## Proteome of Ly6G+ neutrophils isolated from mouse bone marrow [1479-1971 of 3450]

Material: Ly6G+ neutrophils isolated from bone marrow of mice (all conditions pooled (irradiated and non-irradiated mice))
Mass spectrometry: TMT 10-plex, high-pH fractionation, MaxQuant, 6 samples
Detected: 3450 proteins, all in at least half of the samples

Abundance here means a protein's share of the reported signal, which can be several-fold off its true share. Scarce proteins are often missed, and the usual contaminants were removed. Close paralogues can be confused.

rank	gene name	protein name	share (ppm)
1479	Ccdc93	Coiled-coil domain-containing protein 93	58
1480	Map2k2	Dual specificity mitogen-activated protein kinase kinase 2	58
1481	Tuba1c	Tubulin alpha-1C chain	57
1482	Cmpk2	UMP-CMP kinase 2, mitochondrial	57
1483	Pip4k2a	Phosphatidylinositol 5-phosphate 4-kinase type-2 alpha	57
1484	Cyb5r4	Cytochrome b5 reductase 4	57
1485	Ube4b	Ubiquitin conjugation factor E4 B	57
1486	Ddx42	ATP-dependent RNA helicase DDX42	57
1487	Fam3c	Protein FAM3C	57
1488	Srsf5	Serine/arginine-rich splicing factor 5	56
1489	Nup58	Nucleoporin p58/p45	56
1490	Rfc2	Replication factor C subunit 2	56
1491	Ptpre	Receptor-type tyrosine-protein phosphatase epsilon	56
1492	Pfkl	ATP-dependent 6-phosphofructokinase, liver type	56
1493	Chmp3	Charged multivesicular body protein 3	56
1494	Rassf2	Ras association domain-containing protein 2	56
1495	Rbm17	Splicing factor 45	56
1496	Il36g	Interleukin-36 gamma	55
1497	Irf2bp2	Interferon regulatory factor 2-binding protein 2	55
1498	Idh3b	Isocitrate dehydrogenase	55
1499	Abraxas2	BRISC complex subunit Abraxas 2	55
1500	Map2k4	Dual specificity mitogen-activated protein kinase kinase 4	55
1501	Prpf6	Pre-mRNA-processing factor 6	55
1502	Bcas2	Pre-mRNA-splicing factor SPF27	55
1503	Stim1	Stromal interaction molecule 1	55
1504	Grpel1	GrpE protein homolog 1, mitochondrial	55
1505	Arhgap15	Rho GTPase-activating protein 15	55
1506	Dnase2	Deoxyribonuclease-2-alpha	55
1507	Arpp19	cAMP-regulated phosphoprotein 19	55
1508	Ptgr3	Prostaglandin reductase-3	55
1509	Klra17	Lectin-like transmembrane protein	55
1510	Ncapg	Non-SMC condensin I complex, subunit G	55
1511	Rigi	Antiviral innate immune response receptor RIG-I	55
1512	Ctse	Cathepsin E	55
1513	Uqcrb	Cytochrome b-c1 complex subunit 7	55
1514	Slc3a2	Amino acid transporter heavy chain SLC3A2	54
1515	Rpl35	Large ribosomal subunit protein uL29	54
1516	Stx12	Syntaxin-12	54
1517	Napsa	Napsin-A	54
1518	Nudt3	Diphosphoinositol polyphosphate phosphohydrolase 1	54
1519	Rtn3	Reticulon-3	54
1520	Ppp1r7	Protein phosphatase 1 regulatory subunit 7	54
1521	Nme1	Nucleoside diphosphate kinase A	54
1522	Bcat2	Branched-chain-amino-acid aminotransferase, mitochondrial	54
1523	Psmd6	26S proteasome non-ATPase regulatory subunit 6	54
1524	Stx7	Syntaxin-7	54
1525	Gtf2f2	General transcription factor IIF subunit 2	54
1526	Chmp1a	Charged multivesicular body protein 1a	54
1527	Atp11b	Phospholipid-transporting ATPase IF	53
1528	Psme3	Proteasome activator complex subunit 3	53
1529	Nrm	Nurim	53
1530	Myh8	Myosin, heavy polypeptide 8, skeletal muscle, perinatal	53
1531	Ccdc124	Coiled-coil domain-containing protein 124	53
1532	Rbm8a	RNA-binding protein 8A	53
1533	Rbm10	RNA-binding protein 10	53
1534	Uchl3/Uchl4	Ubiquitin carboxyl-terminal hydrolase isozyme L3	53
1535	U2surp	U2 snRNP-associated SURP motif-containing protein	53
1536	Pfdn2	Prefoldin subunit 2	53
1537	Rela	Transcription factor p65	53
1538	Appl1	DCC-interacting protein 13-alpha	53
1539	Asrgl1	Isoaspartyl peptidase/L-asparaginase	53
1540	Ppp4r3a	Serine/threonine-protein phosphatase 4 regulatory subunit 3A	53
1541	Rap2c/Rap2a	Ras-related protein Rap-2c	53
1542	Kmt2b	Histone-lysine N-methyltransferase 2B	53
1543	Apip	Methylthioribulose-1-phosphate dehydratase	53
1544	Stat5b	Signal transducer and activator of transcription 5B	53
1545	Mcmbp	Mini-chromosome maintenance complex-binding protein	53
1546	Cwc15	Spliceosome-associated protein CWC15 homolog	53
1547	Smarcb1	SWI/SNF-related matrix-associated actin-dependent regulator of chromatin subfamily B member 1	53
1548	Tmed2	Transmembrane emp24 domain-containing protein 2	53
1549	Casp1	Caspase-1	53
1550	Ivd	Isovaleryl-CoA dehydrogenase, mitochondrial	52
1551	Rin3	Ras and Rab interactor 3	52
1552	Kdm1a	Lysine-specific histone demethylase 1A	52
1553	Ddx6	Probable ATP-dependent RNA helicase DDX6	52
1554	Gfpt1	Glutamine--fructose-6-phosphate aminotransferase [isomerizing] 1	52
1555	Itpr2	Inositol 1,4,5-trisphosphate-gated calcium channel ITPR2	52
1556	Hebp1	Heme-binding protein 1	52
1557	Igsf6	Immunoglobulin superfamily member 6	52
1558	Hsd17b10	3-hydroxyacyl-CoA dehydrogenase type-2	52
1559	Cyb5b	Cytochrome b5 type B	52
1560	Rab24	Ras-related protein Rab-24	52
1561	Myo9b	Unconventional myosin-IXb	52
1562	M6pr	Cation-dependent mannose-6-phosphate receptor	52
1563	Decr1	2,4-dienoyl-CoA reductase [(3E)-enoyl-CoA-producing], mitochondrial	52
1564	Rbm22	Pre-mRNA-splicing factor RBM22	52
1565	Isyna1	Inositol-3-phosphate synthase 1	52
1566	Ap2a1	AP-2 complex subunit alpha-1	52
1567	Rpl38	Large ribosomal subunit protein eL38	52
1568	Cnpy2	Protein canopy homolog 2	52
1569	Rfc1	Replication factor C subunit 1	52
1570	Blvra	Biliverdin reductase A	52
1571	Impdh2	Inosine-5'-monophosphate dehydrogenase 2	52
1572	Dnaja2	DnaJ homolog subfamily A member 2	52
1573	Larp1	La-related protein 1	52
1574	Cryzl1	Quinone oxidoreductase-like protein 1	52
1575	Vbp1	Prefoldin subunit 3	52
1576	Faf1	FAS-associated factor 1	51
1577	Spn	Leukosialin	51
1578	Tiprl	TIP41-like protein	51
1579	Plekha2	Pleckstrin homology domain-containing family A member 2	51
1580	Hsdl1	Inactive hydroxysteroid dehydrogenase-like protein 1	51
1581	Copg1	Coatomer subunit gamma-1	51
1582	Zc3h18	Zinc finger CCCH domain-containing protein 18	51
1583	Lap3	Cytosol aminopeptidase	51
1584	Ikbkb	Inhibitor of nuclear factor kappa-B kinase subunit beta	51
1585	Mesd	LRP chaperone MESD	51
1586	Eci1	Enoyl-CoA delta isomerase 1, mitochondrial	51
1587	Gm2a	Ganglioside GM2 activator	51
1588	Sf3a2	Splicing factor 3A subunit 2	51
1589	Mybbp1a	Myb-binding protein 1A	51
1590	Oxr1	Oxidation resistance protein 1	51
1591	Synj1	Synaptojanin-1	50
1592	Uba5	Ubiquitin-like modifier-activating enzyme 5	50
1593	Psmb6	Proteasome subunit beta type-6	50
1594	Tsn	Translin	50
1595	Gsk3b	Glycogen synthase kinase-3 beta	50
1596	Nsun2	RNA cytosine C(5)-methyltransferase NSUN2	50
1597	Sec13	Protein SEC13 homolog	50
1598	Nop58	Nucleolar protein 58	50
1599	Mafg	Transcription factor MafG	50
1600	Gnao1	Guanine nucleotide-binding protein G(o) subunit alpha	50
1601	Bud31	Protein BUD31 homolog	50
1602	Chmp5	Charged multivesicular body protein 5	50
1603	Nck1	SH2/SH3 adapter protein Nck1	50
1604	Sptlc1	Serine palmitoyltransferase 1	50
1605	Naa50	N-alpha-acetyltransferase 50	49
1606	Tfg	PB1 domain-containing protein	49
1607	Trap1	Heat shock protein 75 kDa, mitochondrial	49
1608	Ipo7	Importin-7	49
1609	Htatip2	Protein HTATIP2	49
1610	Rnps1	RNA-binding protein with serine-rich domain 1	49
1611	Tpp1	Tripeptidyl-peptidase 1	49
1612	Wbp11	WW domain-binding protein 11	49
1613	Mapk13	Mitogen-activated protein kinase 13	49
1614	Bub3	Mitotic checkpoint protein BUB3	49
1615	Lrpap1	Alpha-2-macroglobulin receptor-associated protein	49
1616	Smap2	Stromal membrane-associated protein 2	49
1617	Bola2	BolA-like protein 2	49
1618	Emd	Emerin	49
1619	Srgap2	SLIT-ROBO Rho GTPase-activating protein 2	49
1620	Sltm	SAFB-like transcription modulator	49
1621	Ceacam1	Cell adhesion molecule CEACAM1	49
1622	Pik3c3	Phosphatidylinositol 3-kinase catalytic subunit type 3	49
1623	Rnaseh2a	Ribonuclease H2 subunit A	49
1624	Snw1	SNW domain-containing protein 1	48
1625	Arf6	ADP-ribosylation factor 6	48
1626	Gnas	Guanine nucleotide-binding protein G(s) subunit alpha isoforms short	48
1627	Pdcl3	Phosducin-like protein 3	48
1628	Ago2	Protein argonaute-2	48
1629	Cdkn2aip	CDKN2A-interacting protein	48
1630	Hspa14	Heat shock 70 kDa protein 14	48
1631	Chordc1	Cysteine and histidine-rich domain-containing protein 1	48
1632	Serf2	Small EDRK-rich factor 2	48
1633	Arfgef2	Brefeldin A-inhibited guanine nucleotide-exchange protein 2	48
1634	Txndc17	Thioredoxin domain-containing protein 17	48
1635	Nipbl	Nipped-B-like protein	48
1636	Nolc1	Nucleolar and coiled-body phosphoprotein 1	48
1637	Rps27	Small ribosomal subunit protein eS27	48
1638	Lrpprc	Leucine-rich PPR motif-containing protein, mitochondrial	47
1639	Igbp1	Immunoglobulin-binding protein 1	47
1640	Nap1l1	Nucleosome assembly protein 1-like 1	47
1641	Pik3cb	Phosphatidylinositol 4,5-bisphosphate 3-kinase catalytic subunit beta isoform	47
1642	Ptp4a2	Protein tyrosine phosphatase type IVA 2	47
1643	Tm9sf2	Transmembrane 9 superfamily member 2	47
1644	H3-3a/H3-5	Histone H3.3	47
1645	Nup37	Nucleoporin Nup37	47
1646	Ifitm2/Ifitm3	Interferon-induced transmembrane protein 2	47
1647	Cat	Catalase	47
1648	Cox7c	Cytochrome c oxidase subunit 7C, mitochondrial	47
1649	Mvp	Major vault protein	47
1650	Drg2	Developmentally-regulated GTP-binding protein 2	47
1651	Hmgn5	High mobility group nucleosome-binding domain-containing protein 5	47
1652	Dnpep	Aspartyl aminopeptidase	47
1653	Syap1	Synapse-associated protein 1	47
1654	Cd47	Leukocyte surface antigen CD47	46
1655	Psmb9	Proteasome subunit beta type-9	46
1656	Ogt	UDP-N-acetylglucosamine--peptide N-acetylglucosaminyltransferase 110 kDa subunit	46
1657	Rnf40	E3 ubiquitin-protein ligase BRE1B	46
1658	Sar1a	Small COPII coat GTPase SAR1A	46
1659	Gpsm3	G-protein-signaling modulator 3	46
1660	Inpp5b	Type II inositol 1,4,5-trisphosphate 5-phosphatase	46
1661	Pbdc1	Protein PBDC1	46
1662	Tbc1d10b	TBC1 domain family member 10B	46
1663	Srp68	Signal recognition particle subunit SRP68	46
1664	Slc35a4		46
1665	Ap3m1	AP-3 complex subunit mu-1	46
1666	Hgs	Hepatocyte growth factor-regulated tyrosine kinase substrate	46
1667	Plcl2	Inactive phospholipase C-like protein 2	46
1668	Sec23b	Protein transport protein Sec23B	46
1669	Psmd14	26S proteasome non-ATPase regulatory subunit 14	45
1670	Ctps2	CTP synthase 2	45
1671	QNG1	Queuosine 5'-phosphate N-glycosylase/hydrolase	45
1672	Gsdme	Gasdermin-E	45
1673	App	Amyloid-beta precursor protein	45
1674	Fgg	Fibrinogen gamma chain	45
1675	Bcl7c	B-cell CLL/lymphoma 7 protein family member C	45
1676	Dock5	Dedicator of cytokinesis protein 5	45
1677	Acbd3	Golgi resident protein GCP60	45
1678	Cops5	COP9 signalosome complex subunit 5	45
1679	Rtf2	Replication termination factor 2	45
1680	Pdcd6	Programmed cell death protein 6	44
1681	Ddx21	Nucleolar RNA helicase 2	44
1682	Rgs18	Regulator of G-protein signaling 18	44
1683	Lonp1	Lon protease homolog, mitochondrial	44
1684	Wipi1	WD repeat domain phosphoinositide-interacting protein 1	44
1685	Nt5c3a	Cytosolic 5'-nucleotidase 3A	44
1686	Prex1	Phosphatidylinositol 3,4,5-trisphosphate-dependent Rac exchanger 1 protein	44
1687	Ogfr	Opioid growth factor receptor	44
1688	Vamp4	Vesicle-associated membrane protein 4	44
1689	Sumo1	Small ubiquitin-related modifier 1	44
1690	Fkbp8	Peptidyl-prolyl cis-trans isomerase FKBP8	44
1691	Bcl2l13	Bcl-2-like protein 13	43
1692	Sh3glb1	Endophilin-B1	43
1693	Arid1a	AT-rich interactive domain-containing protein 1A	43
1694	Lrrk2	Leucine-rich repeat serine/threonine-protein kinase 2	43
1695	Srm	Spermidine synthase	43
1696	Hvcn1	Voltage-gated hydrogen channel 1	43
1697	Cdc5l	Cell division cycle 5-like protein	43
1698	Aimp2	Aminoacyl tRNA synthase complex-interacting multifunctional protein 2	43
1699	Rpl9	Large ribosomal subunit protein uL6	43
1700	Erlin1	Erlin-1	43
1701	Ssr4	Translocon-associated protein subunit delta	43
1702	Rab3gap2	Rab3 GTPase-activating protein non-catalytic subunit	43
1703	Rala	Ras-related protein Ral-A	42
1704	Ahcyl1	S-adenosylhomocysteine hydrolase-like protein 1	42
1705	Pcyox1	Prenylcysteine oxidase 1	42
1706	Sec61b	Protein transport protein Sec61 subunit beta	42
1707	Exoc4	Exocyst complex component 4	42
1708	Qdpr	Dihydropteridine reductase	42
1709	Hsd11b1	11-beta-hydroxysteroid dehydrogenase 1	42
1710	Apoe	Apolipoprotein E	42
1711	Sec23ip	SEC23-interacting protein	42
1712	Mcts1	Malignant T-cell-amplified sequence 1	42
1713	Ano10	Anoctamin-10	42
1714	B2m	Beta-2-microglobulin	42
1715	Rps6ka3	Ribosomal protein S6 kinase alpha-3	42
1716	Vsir	V-type immunoglobulin domain-containing suppressor of T-cell activation	41
1717	Gid8	Glucose-induced degradation protein 8 homolog	41
1718	Unc45a	Protein unc-45 homolog A	41
1719	Eif3f	Eukaryotic translation initiation factor 3 subunit F	41
1720	Mtdh	Protein LYRIC	41
1721	Napg	Gamma-soluble NSF attachment protein	41
1722	Wdhd1	WD repeat and HMG-box DNA-binding protein 1	41
1723	Tnnc2	Troponin C, skeletal muscle	41
1724	Aldh4a1	Delta-1-pyrroline-5-carboxylate dehydrogenase, mitochondrial	41
1725	Eloa	Elongin-A	41
1726	Cops3	COP9 signalosome complex subunit 3	41
1727	Trem3	Triggering receptor expressed on myeloid cells 3	40
1728	Wdr82	WD repeat-containing protein 82	40
1729	C1qbp	Complement component 1 Q subcomponent-binding protein, mitochondrial	40
1730	Serpina1a/Serpina1c/Serpina1e/…	Alpha-1-antitrypsin 1-1	40
1731	Capns1	Calpain small subunit 1	40
1732	Usp47	Ubiquitin carboxyl-terminal hydrolase 47	40
1733	Atp1b1	Sodium/potassium-transporting ATPase subunit beta-1	40
1734	Emc8	ER membrane protein complex subunit 8	40
1735	Anxa4	Annexin A4	40
1736	Stt3b	Dolichyl-diphosphooligosaccharide--protein glycosyltransferase subunit STT3B	40
1737	Osbpl9	Oxysterol-binding protein-related protein 9	40
1738	Fn1	Fibronectin	40
1739	Ndufa2	NADH dehydrogenase [ubiquinone] 1 alpha subcomplex subunit 2	40
1740	A0A140LJC2		40
1741	Wbp2	WW domain-binding protein 2	40
1742	Mob3a	MOB kinase activator 3A	40
1743	Casp7	Caspase-7	40
1744	Tom1	Target of Myb1 membrane trafficking protein	39
1745	Snrpc	U1 small nuclear ribonucleoprotein C	39
1746	Itga2b	Integrin alpha-IIb	39
1747	Fhip2a	FHF complex subunit HOOK interacting protein 2A	39
1748	Ubap2l	Ubiquitin-associated protein 2-like	39
1749	Urod	Uroporphyrinogen decarboxylase	39
1750	Rpl37a	Large ribosomal subunit protein eL43	39
1751	Unc13d	Protein unc-13 homolog D	39
1752	Ppm1a	Protein phosphatase 1A	39
1753	Naxe	NAD(P)H-hydrate epimerase	39
1754	Ap3s1	AP-3 complex subunit sigma-1	39
1755	Scamp1	Secretory carrier-associated membrane protein 1	39
1756	Lima1	LIM domain and actin-binding protein 1	39
1757	Gatad2a	Transcriptional repressor p66 alpha	39
1758	Pck2	Phosphoenolpyruvate carboxykinase [GTP], mitochondrial	39
1759	Fcho2	F-BAR domain only protein 2	39
1760	Fmr1	Fragile X messenger ribonucleoprotein 1	39
1761	Rab5b	Ras-related protein Rab-5B	39
1762	Srsf4	Serine/arginine-rich splicing factor 4	39
1763	Lsm2	U6 snRNA-associated Sm-like protein LSm2	38
1764	Nutf2	Nuclear transport factor 2	38
1765	Spcs1	Signal peptidase complex subunit 1	38
1766	Fam98b	Protein FAM98B	38
1767	Sdf2l1	Stromal cell-derived factor 2-like protein 1	38
1768	Vps4a	Vacuolar protein sorting-associated protein 4A	38
1769	Ap1s1	AP-1 complex subunit sigma-1A	38
1770	Orm1	Alpha-1-acid glycoprotein 1	38
1771	Glyr1	Cytokine-like nuclear factor N-PAC	38
1772	Prpf38b	Pre-mRNA-splicing factor 38B	38
1773	Cdk11b	Cyclin-dependent kinase 11B	38
1774	Htatsf1	17S U2 SnRNP complex component HTATSF1	38
1775	Rfc3	Replication factor C subunit 3	38
1776	Cybc1	Cytochrome b-245 chaperone 1	38
1777	Hdac2	Histone deacetylase 2	38
1778	Nipsnap2	Protein NipSnap homolog 2	38
1779	Nup85	Nuclear pore complex protein Nup85	38
1780	Dctn3	Dynactin subunit 3	38
1781	Eif4e	Eukaryotic translation initiation factor 4E	38
1782	Prkacb	cAMP-dependent protein kinase catalytic subunit beta	38
1783	Zmat2	Zinc finger matrin-type protein 2	38
1784	Mydgf	Myeloid-derived growth factor	38
1785	Bax	Apoptosis regulator BAX	38
1786	Tln2	Talin-2	37
1787	Gatd1	Glutamine amidotransferase-like class 1 domain-containing protein 1	37
1788	Tbc1d1	TBC1 domain family member 1	37
1789	Snx27	Sorting nexin-27	37
1790	Czib	CXXC motif containing zinc binding protein	37
1791	Samsn1	SAM domain-containing protein SAMSN-1	37
1792	Arhgap27	Rho GTPase-activating protein 27	37
1793	Mpst	3-mercaptopyruvate sulfurtransferase	37
1794	Vps36	Vacuolar protein-sorting-associated protein 36	37
1795	Hacd2	Very-long-chain (3R)-3-hydroxyacyl-CoA dehydratase 2	37
1796	Actr10	Actin-related protein 10	37
1797	Tollip	Toll-interacting protein	37
1798	Sema4a	Semaphorin-4A	37
1799	Tomm34	Mitochondrial import receptor subunit TOM34	37
1800	Nup107	Nuclear pore complex protein Nup107	37
1801	Pml	Protein PML	37
1802	Abracl	Costars family protein ABRACL	37
1803	Msh2	DNA mismatch repair protein Msh2	37
1804	Ankrd22	Ankyrin repeat domain-containing protein 22	37
1805	Dnajb11	DnaJ homolog subfamily B member 11	37
1806	Letm1	Mitochondrial proton/calcium exchanger protein	37
1807	Fam114a2	Protein FAM114A2	37
1808	Acads	Short-chain specific acyl-CoA dehydrogenase, mitochondrial	37
1809	Pirb	Paired immunoglobulin-like receptor B	36
1810	Cst7	Cystatin-F	36
1811	Magt1	Dolichyl-diphosphooligosaccharide--protein glycosyltransferase subunit MAGT1	36
1812	Ints3	Integrator complex subunit 3	36
1813	Sart1	U4/U6.U5 tri-snRNP-associated protein 1	36
1814	Ube2h	Ubiquitin-conjugating enzyme E2 H	36
1815	Ckm	Creatine kinase M-type	36
1816	Ube2g2	Ubiquitin-conjugating enzyme E2 G2	36
1817	Plxnc1	Plexin-C1	36
1818	Lamp1	Lysosome-associated membrane glycoprotein 1	36
1819	Denr	Density-regulated protein	36
1820	Chmp2a	Charged multivesicular body protein 2a	36
1821	Ctsk	Cathepsin K	36
1822	Sfxn1	Sideroflexin-1	36
1823	Vwa5a	von Willebrand factor A domain-containing protein 5A	36
1824	Vac14	Protein VAC14 homolog	36
1825	Lamtor1	Ragulator complex protein LAMTOR1	36
1826	Luc7l	Putative RNA-binding protein Luc7-like 1	36
1827	Cert1	Ceramide transfer protein	36
1828	Scamp2	Secretory carrier-associated membrane protein 2	36
1829	Wdfy1	WD repeat and FYVE domain-containing protein 1	36
1830	Snrpf	Small nuclear ribonucleoprotein F	36
1831	Tcof1	Treacle protein	36
1832	Swap70	Switch-associated protein 70	36
1833	Prkaa1	5'-AMP-activated protein kinase catalytic subunit alpha-1	36
1834	Abcf1	ATP-binding cassette sub-family F member 1	36
1835	Golga2	Golgin subfamily A member 2	35
1836	Olfml2b	Olfactomedin-like protein 2B	35
1837	Ndufs3	NADH dehydrogenase [ubiquinone] iron-sulfur protein 3, mitochondrial	35
1838	Fip1l1	Pre-mRNA 3'-end-processing factor FIP1	35
1839	Dnajc2	DnaJ homolog subfamily C member 2	35
1840	Pik3cg	Phosphatidylinositol 4,5-bisphosphate 3-kinase catalytic subunit gamma isoform	35
1841	Skic8	Superkiller complex protein 8	35
1842	Acp5	Tartrate-resistant acid phosphatase type 5	35
1843	Aco1	Cytoplasmic aconitate hydratase	35
1844	Mfsd10	Major facilitator superfamily domain-containing protein 10	35
1845	Grk6	G protein-coupled receptor kinase 6	35
1846	Chst12	Carbohydrate sulfotransferase 12	35
1847	Abcd3	ATP-binding cassette sub-family D member 3	35
1848	Ptrh2	Peptidyl-tRNA hydrolase 2, mitochondrial	35
1849	Emb	Embigin	35
1850	Hmox1	Heme oxygenase 1	35
1851	Hnrnph1	Heterogeneous nuclear ribonucleoprotein H	35
1852	Selenoh	Selenoprotein H	35
1853	Gns	N-acetylglucosamine-6-sulfatase	34
1854	Cpt1a	Carnitine O-palmitoyltransferase 1, liver isoform	34
1855	Optn	Optineurin	34
1856	Hsd17b12	Very-long-chain 3-oxoacyl-CoA reductase	34
1857	Wdr76	WD repeat-containing protein 76	34
1858	Pdhx	Pyruvate dehydrogenase protein X component, mitochondrial	34
1859	Numb	Protein numb homolog	34
1860	Isoc1	Isochorismatase domain-containing protein 1	34
1861	Eif2a	Eukaryotic translation initiation factor 2A	34
1862	Ctss	Cathepsin S	34
1863	Dynlrb1	Dynein light chain roadblock-type 1	34
1864	Tmcc1	Transmembrane and coiled-coil domains protein 1	34
1865	Cfdp1	Craniofacial development protein 1	34
1866	Gpkow	G-patch domain and KOW motifs-containing protein	34
1867	Tial1	Nucleolysin TIAR	34
1868	Mtmr6	Phosphatidylinositol-3,5-bisphosphate 3-phosphatase MTMR6	34
1869	Tuba8	Tubulin alpha-8 chain	34
1870	Nup50	Nuclear pore complex protein Nup50	34
1871	Carhsp1	Calcium-regulated heat stable protein 1	34
1872	Acot9/Acot10	Acyl-coenzyme A thioesterase 9, mitochondrial	34
1873	Nup54	Nuclear pore complex protein Nup54	34
1874	Nfam1	NFAT activation molecule 1	34
1875	Scamp3	Secretory carrier-associated membrane protein 3	34
1876	Cpsf6	Cleavage and polyadenylation specificity factor subunit 6	34
1877	Prpf31	U4/U6 small nuclear ribonucleoprotein Prp31	34
1878	Psmb4	Proteasome subunit beta type-4	34
1879	Adissp	Adipose-secreted signaling protein	34
1880	Asap1	Arf-GAP with SH3 domain, ANK repeat and PH domain-containing protein 1	33
1881	Wars1	Tryptophan--tRNA ligase, cytoplasmic	33
1882	Zc3h15	Zinc finger CCCH domain-containing protein 15	33
1883	Usp8	Ubiquitin carboxyl-terminal hydrolase 8	33
1884	Lcmt1	Leucine carboxyl methyltransferase 1	33
1885	Pbrm1	Protein polybromo-1	33
1886	Lipa	Lysosomal acid lipase/cholesteryl ester hydrolase	33
1887	Ube2z	Ubiquitin-conjugating enzyme E2 Z	33
1888	Cyb5r3	NADH-cytochrome b5 reductase 3	33
1889	Prdx4	Peroxiredoxin-4	33
1890	Etfdh	Electron transfer flavoprotein-ubiquinone oxidoreductase, mitochondrial	33
1891	Zc3h11a	Zinc finger CCCH domain-containing protein 11A	33
1892	Thumpd1	THUMP domain-containing protein 1	33
1893	Hsdl2	Hydroxysteroid dehydrogenase-like protein 2	33
1894	Marcksl1	MARCKS-related protein	33
1895	Ubxn4	UBX domain-containing protein 4	33
1896	B4galnt1	Beta-1,4 N-acetylgalactosaminyltransferase 1	33
1897	Lsm3	U6 snRNA-associated Sm-like protein LSm3	33
1898	Rbm5	RNA-binding protein 5	33
1899	Inpp4a	Type I inositol 3,4-bisphosphate 4-phosphatase	33
1900	Mrpl12	Large ribosomal subunit protein bL12m	33
1901	Map1s	Microtubule-associated protein 1S	33
1902	Ubl5	Ubiquitin-like protein 5	32
1903	Septin2	Septin-2	32
1904	Traf3ip3	TRAF3-interacting JNK-activating modulator	32
1905	Gnpnat1	Glucosamine 6-phosphate N-acetyltransferase	32
1906	Gmds	GDP-mannose 4,6 dehydratase	32
1907	Tnfaip8l2	Tumor necrosis factor alpha-induced protein 8-like protein 2	32
1908	Ifnar2	Interferon alpha/beta receptor 2	32
1909	Ythdf3	YTH domain-containing family protein 3	32
1910	Pdlim5	PDZ and LIM domain protein 5	32
1911	Oat	Ornithine aminotransferase, mitochondrial	32
1912	Ppp6r3	Serine/threonine-protein phosphatase 6 regulatory subunit 3	32
1913	Kif2a	Kinesin-like protein KIF2A	32
1914	Gtf2f1	General transcription factor IIF subunit 1	32
1915	Dido1	Death-inducer obliterator 1	32
1916	Shmt1	Serine hydroxymethyltransferase, cytosolic	32
1917	Sf3b6	Splicing factor 3B subunit 6	32
1918	Tle3	Transducin-like enhancer protein 3	32
1919	Rbbp5	Retinoblastoma-binding protein 5	32
1920	Gatad2b	Transcriptional repressor p66-beta	32
1921	Prrc1	Protein PRRC1	32
1922	Cox7a2	Cytochrome c oxidase subunit 7A2, mitochondrial	32
1923	Opa1	Dynamin-like GTPase OPA1, mitochondrial	32
1924	Ppp4r1	Serine/threonine-protein phosphatase 4 regulatory subunit 1	31
1925	Ndufv3	NADH:ubiquinone oxidoreductase core subunit V3	31
1926	Tfam	Transcription factor A, mitochondrial	31
1927	Tmx1	Thioredoxin-related transmembrane protein 1	31
1928	Tbc1d15	TBC1 domain family member 15	31
1929	Stap1	Signal-transducing adaptor protein 1	31
1930	Osbpl8	Oxysterol-binding protein-related protein 8	31
1931	Slc39a7	Zinc transporter SLC39A7	31
1932	Crnkl1	Crooked neck-like protein 1	31
1933	Thoc2	THO complex subunit 2	31
1934	Far1	Fatty acyl-CoA reductase 1	31
1935	Sirpa	Tyrosine-protein phosphatase non-receptor type substrate 1	31
1936	Gnl2	Nucleolar GTP-binding protein 2	31
1937	Tnks1bp1	182 kDa tankyrase-1-binding protein	31
1938	Pik3cd	Phosphatidylinositol 4,5-bisphosphate 3-kinase catalytic subunit delta isoform	31
1939	Ufm1	Ubiquitin-fold modifier 1	31
1940	Dnaja1	DnaJ homolog subfamily A member 1	31
1941	Babam2	BRISC and BRCA1-A complex member 2	31
1942	Rpe	Ribulose-phosphate 3-epimerase	31
1943	Nub1	NEDD8 ultimate buster 1	31
1944	Kif15	Kinesin-like protein KIF15	31
1945	Gtf2b	Transcription initiation factor IIB	31
1946	Pla2g4a	Cytosolic phospholipase A2	31
1947	Exoc5	Exocyst complex component 5	31
1948	Fryl	FRY like transcription coactivator	30
1949	Timm44	Mitochondrial import inner membrane translocase subunit TIM44	30
1950	Rasa2	Ras GTPase-activating protein 2	30
1951	Kifc1	Kinesin-like protein KIFC1	30
1952	Rnmt	mRNA cap guanine-N(7) methyltransferase	30
1953	Ndufv2	NADH dehydrogenase [ubiquinone] flavoprotein 2, mitochondrial	30
1954	Mtarc2	Mitochondrial amidoxime reducing component 2	30
1955	Mmp25	Matrix metalloproteinase-25	30
1956	Cenpa	Histone H3-like centromeric protein A	30
1957	Diaph2	Protein diaphanous homolog 2	30
1958	Rhob	Rho-related GTP-binding protein RhoB	30
1959	Rnasel	2-5A-dependent ribonuclease	30
1960	Shc1	SHC-transforming protein 1	30
1961	Elmo2	Engulfment and cell motility protein 2	30
1962	Upf2	Regulator of nonsense transcripts 2	30
1963	Pmpca	Mitochondrial-processing peptidase subunit alpha	30
1964	Nt5c	5'(3')-deoxyribonucleotidase, cytosolic type	30
1965	Sin3a	Paired amphipathic helix protein Sin3a	30
1966	Trappc5	Trafficking protein particle complex subunit 5	30
1967	Srp14	Signal recognition particle 14 kDa protein	30
1968	Acsl4	Long-chain-fatty-acid--CoA ligase 4	30
1969	Chmp2b	Charged multivesicular body protein 2b	30
1970	Ipo9	Importin-9	30
1971	Ppp4c	Serine/threonine-protein phosphatase 4 catalytic subunit	30